== Proteins in Percoll-purified mitochondria from mouse heart [1-446 of 892] ==

Mitochondria were isolated from hearts of adult C57BL/6N mice of both sexes by differential centrifugation and a Percoll density gradient, then analysed by label-free mass spectrometry. Heart muscle depends heavily on mitochondrial oxidation of fatty acids to supply ATP for continuous contraction.

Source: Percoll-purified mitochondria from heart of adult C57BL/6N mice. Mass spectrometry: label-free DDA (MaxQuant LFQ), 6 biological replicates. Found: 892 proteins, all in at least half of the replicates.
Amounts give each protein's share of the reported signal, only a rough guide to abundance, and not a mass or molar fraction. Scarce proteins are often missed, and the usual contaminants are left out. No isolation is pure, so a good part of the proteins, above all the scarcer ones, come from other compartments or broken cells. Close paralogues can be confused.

1. Atp5f1b: 57000 ppm
2. Atp5f1a: 47000 ppm
3. Aco2: 44000 ppm
4. Mdh2: 27000 ppm
5. Hadha: 26000 ppm
6. Slc25a4: 24000 ppm
7. Idh2: 24000 ppm
8. Etfa: 19000 ppm
9. Hadhb: 16000 ppm
10. Nnt: 15000 ppm
11. Uqcrc1: 15000 ppm
12. Acaa2: 14000 ppm
13. Mtco2: 13000 ppm
14. Atp5pd: 13000 ppm
15. Fh: 12000 ppm
16. Cs: 12000 ppm
17. Acadm: 12000 ppm
18. Sdha: 12000 ppm
19. Acadl: 12000 ppm
20. Acadvl: 12000 ppm
21. Hspd1: 11000 ppm
22. Got2: 11000 ppm
23. Ndufs1: 11000 ppm
24. Cox5a: 10000 ppm
25. Uqcrc2: 10000 ppm
26. Idh3a: 10000 ppm
27. Etfb: 9900 ppm
28. Ckmt2: 9300 ppm
29. Hspa9: 9200 ppm
30. Atp5po: 9000 ppm
31. Hadh: 8700 ppm
32. Ogdh: 8600 ppm
33. Cox4i1: 8300 ppm
34. Etfdh: 8100 ppm
35. Cox5b: 8000 ppm
36. Acat1: 7400 ppm
37. Cyc1: 7300 ppm
38. Dld: 7200 ppm
39. Pdha1: 7200 ppm
40. Pdhb: 7200 ppm
41. Oxct1: 7000 ppm
42. Atp5pb: 6900 ppm
43. Gatd3: 6800 ppm
44. Ndufa4: 6700 ppm
45. Dlat: 6700 ppm
46. Cox6c: 6600 ppm
47. Uqcrfs1: 6500 ppm
48. Sod2: 6000 ppm
49. Uqcrb: 5800 ppm
50. Sucla2: 5700 ppm
51. Immt: 5600 ppm
52. Tufm: 5300 ppm
53. Atp5c1: 5300 ppm
54. Nipsnap2: 5300 ppm
55. Slc25a3: 5300 ppm
56. Ndufa10: 5200 ppm
57. Echs1: 5200 ppm
58. Sdhb: 5100 ppm
59. Ndufs2: 5100 ppm
60. Ech1: 4800 ppm
61. Dlst: 4700 ppm
62. Uqcrh: 4400 ppm
63. Ndufs3: 4400 ppm
64. Ndufv1: 4300 ppm
65. Idh3b: 4300 ppm
66. Cpt2: 4200 ppm
67. Ndufa9: 4100 ppm
68. Eci1: 4000 ppm
69. Acads: 4000 ppm
70. Myh6: 3800 ppm
71. Slc25a11: 3800 ppm
72. Suclg1: 3700 ppm
73. Chchd3: 3600 ppm
74. Prdx3: 3500 ppm
75. Aldh6a1: 3400 ppm
76. Decr1: 3400 ppm
77. Atp5pf: 3300 ppm
78. Vdac1: 3200 ppm
79. Ivd: 3100 ppm
80. Slc25a12: 3100 ppm
81. Ndufv2: 3100 ppm
82. Cox6b1: 3000 ppm
83. Acsl1: 2800 ppm
84. Hspe1: 2800 ppm
85. Crat: 2700 ppm
86. Ndufa6: 2700 ppm
87. Prdx5: 2600 ppm
88. Ndufs6: 2500 ppm
89. Lrpprc: 2500 ppm
90. Coq9: 2500 ppm
91. Ndufs4: 2500 ppm
92. Acot2: 2300 ppm
93. Cox7a1: 2300 ppm
94. Aldh2: 2200 ppm
95. Vdac2: 2100 ppm
96. Ndufa5: 2100 ppm
97. Ndufa8: 2100 ppm
98. Ndufab1: 2000 ppm
99. Ndufb10: 2000 ppm
100. Phb1: 2000 ppm
101. Acss1: 1900 ppm
102. Aldh4a1: 1900 ppm
103. Idh3g: 1900 ppm
104. Slc25a13: 1900 ppm
105. Ndufa12: 1900 ppm
106. Uqcrq: 1800 ppm
107. Ndufa2: 1800 ppm
108. Acot13: 1800 ppm
109. Bdh1: 1700 ppm
110. Phb2: 1700 ppm
111. Ndufa13: 1700 ppm
112. Ndufc2: 1700 ppm
113. Cpt1b: 1700 ppm
114. Cox6a2: 1700 ppm
115. Pdhx: 1600 ppm
116. Atp5f1d: 1600 ppm
117. Ndufs7: 1500 ppm
118. Pcca: 1500 ppm
119. Atp5me: 1500 ppm
120. Vwa8: 1500 ppm
121. Atp5mg: 1500 ppm
122. Ndufs8: 1500 ppm
123. Uqcr10: 1500 ppm
124. Hibch: 1500 ppm
125. Ogdhl: 1400 ppm
126. Coq8a: 1400 ppm
127. Ndufb6: 1300 ppm
128. Ndufb9: 1300 ppm
129. Ndufb8: 1300 ppm
130. Aifm1: 1300 ppm
131. Ndufa7: 1300 ppm
132. Lonp1: 1200 ppm
133. Cycs: 1200 ppm
134. Ndufs5: 1200 ppm
135. Ndufb3: 1200 ppm
136. Ndufb7: 1200 ppm
137. Vdac3: 1100 ppm
138. Letm1: 1100 ppm
139. Opa1: 1100 ppm
140. Mccc1: 1100 ppm
141. Hsdl2: 1100 ppm
142. Dbt: 1100 ppm
143. Myh4: 1000 ppm
144. Ppif: 1000 ppm
145. Suclg2: 1000 ppm
146. Hsd17b10: 1000 ppm
147. Gstk1: 1000 ppm
148. Pccb: 1000 ppm
149. Cox7a2: 980 ppm
150. Mccc2: 920 ppm
151. Mmut: 900 ppm
152. Ndufb4: 890 ppm
153. Samm50: 880 ppm
154. Ndufb5: 850 ppm
155. Atp5mf: 850 ppm
156. Cisd1: 820 ppm
157. Acad10: 820 ppm
158. Clybl: 810 ppm
159. Ppa2: 810 ppm
160. Cox8b: 800 ppm
161. Mtx2: 800 ppm
162. Slc25a20: 750 ppm
163. Trap1: 750 ppm
164. Pdk2: 730 ppm
165. Actc1: 720 ppm
166. Atp5f1e: 690 ppm
167. C1qbp: 690 ppm
168. Afg3l2: 690 ppm
169. Glud1: 670 ppm
170. Iars2: 640 ppm
171. Macrod1: 630 ppm
172. Pc: 620 ppm
173. Ak3: 610 ppm
174. Ndufa3: 610 ppm
175. Atp5if1: 600 ppm
176. Fam162a: 590 ppm
177. Hint2: 580 ppm
178. Aldh5a1: 550 ppm
179. Auh: 550 ppm
180. Acad9: 550 ppm
181. Bcat2: 540 ppm
182. Oat: 530 ppm
183. Bckdha: 520 ppm
184. Mtatp8: 500 ppm
185. Dhrs4: 500 ppm
186. Coq6: 490 ppm
187. Cox6a1: 490 ppm
188. Timm44: 480 ppm
189. Ndufb1: 480 ppm
190. Apool: 480 ppm
191. Grpel1: 470 ppm
192. Mpc2: 470 ppm
193. Slc25a5: 470 ppm
194. Acad12: 460 ppm
195. Hibadh: 460 ppm
196. Tpm1: 450 ppm
197. Hk2: 440 ppm
198. Isoc2a: 440 ppm
199. Mtco1: 430 ppm
200. Eci2: 400 ppm
201. Acadsb: 400 ppm
202. Lap3: 390 ppm
203. Hk1: 390 ppm
204. Coq3: 390 ppm
205. Atad3a: 370 ppm
206. Pmpca: 370 ppm
207. Pitrm1: 360 ppm
208. Txnrd2: 360 ppm
209. Gfm1: 360 ppm
210. Coq5: 350 ppm
211. Fahd2a: 340 ppm
212. Coq7: 330 ppm
213. Myl3: 330 ppm
214. Nfs1: 330 ppm
215. Mtfp1: 330 ppm
216. Fech: 320 ppm
217. Ak2: 310 ppm
218. Mtnd4: 310 ppm
219. Dglucy: 310 ppm
220. Hbb-bs: 310 ppm
221. Bckdhb: 310 ppm
222. Micos13: 300 ppm
223. Atp2a2: 300 ppm
224. Pdk1: 300 ppm
225. Vps13d: 290 ppm
226. Mrpl12: 290 ppm
227. Hspa8: 290 ppm
228. Gcdh: 280 ppm
229. Abhd11: 280 ppm
230. Mlycd: 280 ppm
231. Eno3: 270 ppm
232. Coq10a: 270 ppm
233. Myl2: 270 ppm
234. Mpc1: 270 ppm
235. Maob: 270 ppm
236. Me3: 270 ppm
237. Sirt5: 270 ppm
238. Hmgcl: 260 ppm
239. Tfam: 260 ppm
240. Micos10: 260 ppm
241. Mybpc3: 260 ppm
242. Rtn4ip1: 260 ppm
243. Ndufb11: 250 ppm
244. Adhfe1: 250 ppm
245. Afg1l: 250 ppm
246. mt-Co3: 250 ppm
247. Ethe1: 250 ppm
248. Q8VE95 UPF0598 protein C8orf82 homolog: 240 ppm
249. Bphl: 240 ppm
250. Ptges2: 230 ppm
251. Mtch2: 230 ppm
252. Sqor: 230 ppm
253. Hsd17b8: 230 ppm
254. Acad8: 230 ppm
255. Echdc3: 220 ppm
256. Mrpl41: 220 ppm
257. Mecr: 210 ppm
258. Akr1b10: 210 ppm
259. Ociad1: 210 ppm
260. Hba: 210 ppm
261. Opa3: 210 ppm
262. Fahd1: 210 ppm
263. Shmt2: 210 ppm
264. Cox20: 210 ppm
265. Hccs: 210 ppm
266. Abcb8: 210 ppm
267. Ak4: 200 ppm
268. Taco1: 200 ppm
269. Kyat3: 200 ppm
270. Akr7a2: 200 ppm
271. Dnaja3: 200 ppm
272. Glod4: 200 ppm
273. Perm1: 200 ppm
274. Plpbp: 190 ppm
275. Acot9: 190 ppm
276. Nit2: 190 ppm
277. Mcee: 190 ppm
278. Ndufv3: 190 ppm
279. Cox7c: 180 ppm
280. Msrb2: 180 ppm
281. Gstz1: 180 ppm
282. Tsfm: 180 ppm
283. Cbr4: 180 ppm
284. Slirp: 180 ppm
285. Mtnd5: 180 ppm
286. Txn2: 180 ppm
287. Timm9: 180 ppm
288. Apoo: 180 ppm
289. Ttn: 170 ppm
290. Acsf2: 170 ppm
291. Acsf3: 170 ppm
292. Pmpcb: 170 ppm
293. Gpd2: 170 ppm
294. Slmap: 170 ppm
295. Mb: 170 ppm
296. Timm50: 170 ppm
297. Tomm70: 160 ppm
298. Tnnt2: 160 ppm
299. Mrrf: 160 ppm
300. Ptgr3: 160 ppm
301. Sod1: 160 ppm
302. Bcl2l13: 150 ppm
303. Ndufa11: 150 ppm
304. Clpp: 150 ppm
305. Cisd3: 150 ppm
306. Fabp3: 150 ppm
307. Spr: 140 ppm
308. Atp2a1: 140 ppm
309. Sdr39u1: 140 ppm
310. Ndufa1: 140 ppm
311. Dnajc11: 140 ppm
312. Ssbp1: 140 ppm
313. Pdk4: 140 ppm
314. Ccdc90b: 140 ppm
315. Sco1: 130 ppm
316. Nmnat3: 130 ppm
317. Prxl2b: 130 ppm
318. Mtx1: 130 ppm
319. L2hgdh: 130 ppm
320. Oxsm: 130 ppm
321. Mgst3: 130 ppm
322. Oxnad1: 130 ppm
323. Tnni3: 130 ppm
324. Tmem143: 130 ppm
325. Pdp1: 130 ppm
326. Aldh1b1: 130 ppm
327. Timm13: 130 ppm
328. Isca2: 130 ppm
329. Atad1: 130 ppm
330. Ndufaf4: 130 ppm
331. Lypla1: 120 ppm
332. Abat: 120 ppm
333. Gapdh: 120 ppm
334. Tst: 120 ppm
335. Timm10: 120 ppm
336. Tacc3: 120 ppm
337. Naxe: 120 ppm
338. Pnpt1: 120 ppm
339. Ndufaf2: 120 ppm
340. Pam16: 120 ppm
341. Mpst: 120 ppm
342. Rmdn1: 120 ppm
343. Lars2: 120 ppm
344. Ndufaf1: 120 ppm
345. Slc25a42: 120 ppm
346. Park7: 120 ppm
347. Gpx4: 110 ppm
348. Mrps22: 110 ppm
349. Suox: 110 ppm
350. Fdx1: 110 ppm
351. Sdhd: 110 ppm
352. Naxd: 110 ppm
353. Agk: 110 ppm
354. Abcb7: 110 ppm
355. Msra: 110 ppm
356. Gfm2: 100 ppm
357. Iba57: 100 ppm
358. Tomm40: 100 ppm
359. Eef1a1: 100 ppm
360. Tmem65: 100 ppm
361. Echdc2: 100 ppm
362. Actn2: 100 ppm
363. Eef1a2: 99 ppm
364. Fxn: 98 ppm
365. Ephx2: 96 ppm
366. Rab1a: 95 ppm
367. Mmaa: 95 ppm
368. Ecsit: 94 ppm
369. Mmab: 94 ppm
370. Fam210a: 94 ppm
371. Alb: 94 ppm
372. Mrpl37: 92 ppm
373. Clpx: 92 ppm
374. Tpi1: 92 ppm
375. Spg7: 92 ppm
376. Maip1: 91 ppm
377. Sccpdh: 90 ppm
378. Glrx5: 89 ppm
379. Nfu1: 88 ppm
380. Uqcr11: 88 ppm
381. Abcb10: 88 ppm
382. Sdhc: 86 ppm
383. Dap3: 86 ppm
384. Dut: 86 ppm
385. Cox7a2l: 86 ppm
386. Itsn1: 85 ppm
387. Bola3: 84 ppm
388. Tomm20: 83 ppm
389. Dhodh: 83 ppm
390. Prodh: 82 ppm
391. Dguok: 81 ppm
392. Nlrx1: 81 ppm
393. Fdxr: 80 ppm
394. Timm8b: 80 ppm
395. Lyrm4: 79 ppm
396. Mrps27: 78 ppm
397. Des: 78 ppm
398. Uqcc2: 78 ppm
399. Mrpl1: 77 ppm
400. Iscu: 77 ppm
401. Hspa5: 77 ppm
402. Bckdk: 76 ppm
403. Poldip2: 76 ppm
404. Gk: 76 ppm
405. Tha1: 75 ppm
406. Fam136a: 74 ppm
407. Rab10: 74 ppm
408. Hsp90ab1: 74 ppm
409. Slc25a31: 73 ppm
410. Gja1: 73 ppm
411. Acp6: 72 ppm
412. Amacr: 71 ppm
413. Mrpl40: 71 ppm
414. Cryab: 71 ppm
415. Ptcd3: 70 ppm
416. Tpm3: 70 ppm
417. Lyrm7: 70 ppm
418. Myom1: 70 ppm
419. Clpb: 69 ppm
420. Stoml2: 69 ppm
421. Gcat: 68 ppm
422. Ccdc51: 68 ppm
423. Oxa1l: 68 ppm
424. Tbrg4: 68 ppm
425. Coa3: 67 ppm
426. Aldoa: 67 ppm
427. Slc30a9: 66 ppm
428. Pcmt1: 66 ppm
429. Acly: 66 ppm
430. Mrps7: 66 ppm
431. Cyb5r3: 65 ppm
432. Mrpl30: 65 ppm
433. Mipep: 64 ppm
434. Slc25a22: 64 ppm
435. Cbr1: 64 ppm
436. Mrpl46: 63 ppm
437. Pcbd2: 63 ppm
438. Grhpr: 63 ppm
439. Mtres1: 62 ppm
440. Tars2: 62 ppm
441. Aldh7a1: 62 ppm
442. Yme1l1: 62 ppm
443. Cars2: 62 ppm
444. Dmac1: 61 ppm
445. Mcat: 60 ppm
446. Endog: 60 ppm

ATP synthase subunits, the ADP/ATP translocase and TCA cycle enzymes lead the list, with fatty acid oxidation enzymes (trifunctional enzyme, ACADM, ACADL, ACADVL) close behind. The sarcomeric mitochondrial creatine kinase CKMT2 and the transhydrogenase NNT are also abundant. CKMT2 shuttles energy as phosphocreatine to the myofibrils.